**GRSF1 – G-rich RNA sequence binding factor 1, Chlorocebus sabaeus**

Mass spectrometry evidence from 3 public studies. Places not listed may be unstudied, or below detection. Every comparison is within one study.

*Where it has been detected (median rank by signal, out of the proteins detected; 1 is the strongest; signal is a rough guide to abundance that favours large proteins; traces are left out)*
  Vero E6 cells (Chlorocebus sabaeus with Severe acute respiratory syndrome coronavirus 2) | #2000 of 5300 (2 studies, 1500 to 2600)
  COS-7 cells | #2700 of 7900 (1 study)
  Vero E6 cells | #2600 of 6100 (1 study)